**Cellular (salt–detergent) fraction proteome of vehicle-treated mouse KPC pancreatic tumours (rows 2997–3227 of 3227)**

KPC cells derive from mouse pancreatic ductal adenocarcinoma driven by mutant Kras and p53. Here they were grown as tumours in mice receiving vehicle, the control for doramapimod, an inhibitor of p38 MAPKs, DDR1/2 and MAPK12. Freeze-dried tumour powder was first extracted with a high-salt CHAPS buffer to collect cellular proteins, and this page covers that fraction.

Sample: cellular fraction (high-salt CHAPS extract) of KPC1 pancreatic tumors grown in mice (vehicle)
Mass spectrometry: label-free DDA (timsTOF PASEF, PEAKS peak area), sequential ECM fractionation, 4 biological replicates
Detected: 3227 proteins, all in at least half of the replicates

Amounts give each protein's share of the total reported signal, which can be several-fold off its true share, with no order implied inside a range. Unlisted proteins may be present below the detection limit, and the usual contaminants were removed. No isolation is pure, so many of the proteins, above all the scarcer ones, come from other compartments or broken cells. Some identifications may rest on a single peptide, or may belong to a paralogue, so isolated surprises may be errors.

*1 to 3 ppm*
Gene name	Protein
Abat	4-aminobutyrate aminotransferase, mitochondrial
Acot13	Acyl-coenzyme A thioesterase 13
Actr10	Actin-related protein 10
Agr2	Anterior gradient protein 2 homolog
Alox15	Polyunsaturated fatty acid lipoxygenase ALOX15
Angptl2	Angiopoietin-related protein 2
Arap3	Arf-GAP with Rho-GAP domain, ANK repeat and PH domain-containing protein 3
Arfgef2	Brefeldin A-inhibited guanine nucleotide-exchange protein 2
Arhgap5	Rho GTPase-activating protein 5
Arhgef5	Rho guanine nucleotide exchange factor 5
Asap2	Arf-GAP with SH3 domain, ANK repeat and PH domain-containing protein 2
Ascc3	Activating signal cointegrator 1 complex subunit 3
Atp6ap2	Renin receptor
Atxn2l	Ataxin-2-like protein
Babam1	BRISC and BRCA1-A complex member 1
Bag1	BAG family molecular chaperone regulator 1
Bcar1	Breast cancer anti-estrogen resistance protein 1
Brix1	Ribosome biogenesis protein BRX1 homolog
Cbx1	Chromobox protein homolog 1
Cd151	CD151 antigen
Cd82	CD82 antigen
Cdc16	Cell division cycle protein 16 homolog
Cdkn2b	Cyclin-dependent kinase 4 inhibitor B
Ciapin1	Anamorsin
Cmtr1	Cap-specific mRNA (nucleoside-2'-O-)-methyltransferase 1
Cnot11	CCR4-NOT transcription complex subunit 11
Cnrip1	CB1 cannabinoid receptor-interacting protein 1
Commd5	COMM domain-containing protein 5
Cspg4	Chondroitin sulfate proteoglycan 4
Ctc1	CST complex subunit CTC1
Ctcf	Transcriptional repressor CTCF
Ctdp1	RNA polymerase II subunit A C-terminal domain phosphatase
Cutc	Copper homeostasis protein cutC homolog
Dip2b	Disco-interacting protein 2 homolog B
Dpf2	Zinc finger protein ubi-d4
Dst	Dystonin
Emg1	Ribosomal RNA small subunit methyltransferase NEP1
Eri3	ERI1 exoribonuclease 3
Esam	Endothelial cell-selective adhesion molecule
Exoc6	Exocyst complex component 6
Fam136a	Protein FAM136A
Fmnl2	Formin-like protein 2
Fmr1	Fragile X messenger ribonucleoprotein 1
Fuca1	Tissue alpha-L-fucosidase
Gak	Cyclin-G-associated kinase
Gbp5	Guanylate-binding protein 5
Gfm2	Ribosome-releasing factor 2, mitochondrial
Gimap4	GTPase IMAP family member 4
Gnl3	Guanine nucleotide-binding protein-like 3
Gphn	Gephyrin
Gramd4	GRAM domain-containing protein 4
Gsta3	Glutathione S-transferase A3
Gstt1	Glutathione S-transferase theta-1
Hspa13	Heat shock 70 kDa protein 13
Hycc1	Hyccin
Il6st	Interleukin-6 receptor subunit beta
Ilkap	Integrin-linked kinase-associated serine/threonine phosphatase 2C
Irak4	Interleukin-1 receptor-associated kinase 4
Itgal	Integrin alpha-L
Kdsr	3-ketodihydrosphingosine reductase
Kif13a	Kinesin-like protein KIF13A
Lamtor1	Ragulator complex protein LAMTOR1
Lonp2	Lon protease homolog 2, peroxisomal
Loxl2	Lysyl oxidase homolog 2
Lrrc8a	Volume-regulated anion channel subunit LRRC8A
Mboat7	Membrane-bound acylglycerophosphatidylinositol O-acyltransferase MBOAT7
Mcpt1	Mast cell protease 1
Mfap1b	Microfibrillar-associated protein 1B
Micu1	Calcium uptake protein 1, mitochondrial
Mocs1	Molybdenum cofactor biosynthesis protein 1
Mphosph8	M-phase phosphoprotein 8
Mrpl53	Large ribosomal subunit protein mL53
Mrps21	Small ribosomal subunit protein bS21m
Mrps7	Small ribosomal subunit protein uS7m
Myo1g	Unconventional myosin-Ig
Ndufb10	NADH dehydrogenase [ubiquinone] 1 beta subcomplex subunit 10
Nipbl	Nipped-B-like protein
Nmi	N-myc-interactor
Nop14	Nucleolar protein 14
Nosip	Nitric oxide synthase-interacting protein
P2rx4	P2X purinoceptor 4
Pacsin3	Protein kinase C and casein kinase II substrate protein 3
Padi4	Protein-arginine deiminase type-4
Pde4dip	Myomegalin
Pde5a	cGMP-specific 3',5'-cyclic phosphodiesterase
Pmvk	Phosphomevalonate kinase
Polr1a	DNA-directed RNA polymerase I subunit RPA1
Ppp4r1	Serine/threonine-protein phosphatase 4 regulatory subunit 1
Ppp6r1	Serine/threonine-protein phosphatase 6 regulatory subunit 1
Prmt7	Protein arginine N-methyltransferase 7
Prp4k	Serine/threonine-protein kinase PRP4 homolog
Prtn3	Myeloblastin
Ptbp2	Polypyrimidine tract-binding protein 2
Qtrt2	Queuine tRNA-ribosyltransferase accessory subunit 2
Rbms2	RNA-binding motif, single-stranded-interacting protein 2
Rfc4	Replication factor C subunit 4
Rraga	Ras-related GTP-binding protein A
Runx2	Runt-related transcription factor 2
Sel1l	Protein sel-1 homolog 1
Selenom	Selenoprotein M
Serpind1	Heparin cofactor 2
Slc1a4	Neutral amino acid transporter A
Smad4	Mothers against decapentaplegic homolog 4
Sod3	Extracellular superoxide dismutase [Cu-Zn]
Srsf4	Serine/arginine-rich splicing factor 4
Stx18	Syntaxin-18
Synj2bp	Synaptojanin-2-binding protein
Tbxas1	Thromboxane-A synthase
Thoc1	THO complex subunit 1
Thoc6	THO complex subunit 6 homolog
Tm4sf1	Transmembrane 4 L6 family member 1
Top3b	DNA topoisomerase 3-beta-1
Tor1b	Torsin-1B
Trmt5	tRNA (guanine(37)-N(1))-methyltransferase
Ttc38	Tetratricopeptide repeat protein 38
Tubg1	Tubulin gamma-1 chain
Txndc9	Thioredoxin domain-containing protein 9
Ubr2	E3 ubiquitin-protein ligase UBR2
Utp14a	U3 small nucleolar RNA-associated protein 14 homolog A
Vps35l	VPS35 endosomal protein-sorting factor-like
Wasl	Actin nucleation-promoting factor WASL
Xpo4	Exportin-4
Zfpl1	Zinc finger protein-like 1
Znf622	Cytoplasmic 60S subunit biogenesis factor ZNF622
Zpr1	Zinc finger protein ZPR1

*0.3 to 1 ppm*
Gene name	Protein
Aip	AH receptor-interacting protein
Alad	Delta-aminolevulinic acid dehydratase
Ap3s1	AP-3 complex subunit sigma-1
Apaf1	Apoptotic protease-activating factor 1
Ca5b	Carbonic anhydrase 5B, mitochondrial
Cc2d1b	Coiled-coil and C2 domain-containing protein 1B
Cfd	Complement factor D
Cfp	Properdin
Chmp6	Charged multivesicular body protein 6
Commd9	COMM domain-containing protein 9
Cpn1	Carboxypeptidase N catalytic chain
Csnk1d	Casein kinase I isoform delta
Ctbs	Di-N-acetylchitobiase
Ddt	D-dopachrome decarboxylase
Dennd2d	DENN domain-containing protein 2D
Derl1	Derlin-1
Dhrsx	Polyprenol dehydrogenase
Dock8	Dedicator of cytokinesis protein 8
Dpp9	Dipeptidyl peptidase 9
Dsp	Desmoplakin
Dynll2	Dynein light chain 2, cytoplasmic
Edf1	Endothelial differentiation-related factor 1
Eefsec	Selenocysteine-specific elongation factor
Eif1	Eukaryotic translation initiation factor 1
Eif2d	Eukaryotic translation initiation factor 2D
Emp1	Epithelial membrane protein 1
Ergic2	Endoplasmic reticulum-Golgi intermediate compartment protein 2
Ergic3	Endoplasmic reticulum-Golgi intermediate compartment protein 3
Evl	Ena/VASP-like protein
Exosc2	Exosome complex component RRP4
F2r	Proteinase-activated receptor 1
F9	Coagulation factor IX
Frk	Tyrosine-protein kinase FRK
Gatad2b	Transcriptional repressor p66-beta
Gba1	Lysosomal acid glucosylceramidase
Git2	ARF GTPase-activating protein GIT2
Glmp	Glycosylated lysosomal membrane protein
Gns	N-acetylglucosamine-6-sulfatase
Hck	Tyrosine-protein kinase HCK
Heatr5b	HEAT repeat-containing protein 5B
Impdh1	Inosine-5'-monophosphate dehydrogenase 1
Ipo8	Importin-8
Ivns1abp	Influenza virus NS1A-binding protein homolog
Iws1	Protein IWS1 homolog
Jpt2	Jupiter microtubule associated homolog 2
Kank2	KN motif and ankyrin repeat domain-containing protein 2
Klhdc4	Kelch domain-containing protein 4
Ldlrap1	Low density lipoprotein receptor adapter protein 1
Lox	Protein-lysine 6-oxidase
Mab21l4	Protein mab-21-like 4
Map4k4	Mitogen-activated protein kinase kinase kinase kinase 4
Mcmbp	Mini-chromosome maintenance complex-binding protein
Med24	Mediator of RNA polymerase II transcription subunit 24
Mgat1	Alpha-1,3-mannosyl-glycoprotein 2-beta-N-acetylglucosaminyltransferase
Mospd2	Motile sperm domain-containing protein 2
Mrpl38	Large ribosomal subunit protein mL38
Mta3	Metastasis-associated protein MTA3
Mtch1	Mitochondrial carrier homolog 1
Myo1f	Unconventional myosin-If
Ndufv2	NADH dehydrogenase [ubiquinone] flavoprotein 2, mitochondrial
Nf1	Neurofibromin
Nmnat3	Nicotinamide/nicotinic acid mononucleotide adenylyltransferase 3
Osbpl2	Oxysterol-binding protein-related protein 2
Pafah2	Platelet-activating factor acetylhydrolase 2, cytoplasmic
Pals2	Protein PALS2
Papola	Poly(A) polymerase alpha
Pdp1	[Pyruvate dehydrogenase [acetyl-transferring]]-phosphatase 1, mitochondrial
Pld1	Phospholipase D1
Ppil3	Peptidyl-prolyl cis-trans isomerase-like 3
Ppox	Protoporphyrinogen oxidase
Ptpn2	Tyrosine-protein phosphatase non-receptor type 2
Pygm	Glycogen phosphorylase, muscle form
Ranbp9	Ran-binding protein 9
Rbm10	RNA-binding protein 10
Rbm17	Splicing factor 45
Rbm22	Pre-mRNA-splicing factor RBM22
Rdh14	Retinol dehydrogenase 14
Rnaset2b	Ribonuclease T2-B
Rrp1	Ribosomal RNA processing protein 1 homolog A
Sbf1	Myotubularin-related protein 5
Sephs2	Selenide, water dikinase 2
Smap	Small acidic protein
Smg8	Nonsense-mediated mRNA decay factor SMG8
Sorcs2	VPS10 domain-containing receptor SorCS2
Specc1	Cytospin-B
Stim2	Stromal interaction molecule 2
Stk25	Serine/threonine-protein kinase 25
Tor1aip2	Torsin-1A-interacting protein 2
Trmt1l	tRNA (guanine(27)-N(2))-dimethyltransferase
Trmt6	tRNA (adenine(58)-N(1))-methyltransferase non-catalytic subunit TRM6
Ube2d2	Ubiquitin-conjugating enzyme E2 D2
Ubr1	E3 ubiquitin-protein ligase UBR1
Ubr5	E3 ubiquitin-protein ligase UBR5
Ugt2a3	UDP-glucuronosyltransferase 2A3
Upf2	Regulator of nonsense transcripts 2
Usp19	Ubiquitin carboxyl-terminal hydrolase 19
Usp24	Ubiquitin carboxyl-terminal hydrolase 24
Vav1	Proto-oncogene vav
Wdr6	tRNA (34-2'-O)-methyltransferase regulator WDR6
Xpnpep3	Xaa-Pro aminopeptidase 3
Ybx3	Y-box-binding protein 3

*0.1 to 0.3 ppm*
Gene	Protein name
Ash2l	Set1/Ash2 histone methyltransferase complex subunit ASH2
Golga1	Golgin subfamily A member 1
Lig3	DNA ligase 3
Rars2	Probable arginine--tRNA ligase, mitochondrial
Rpf1	Ribosome production factor 1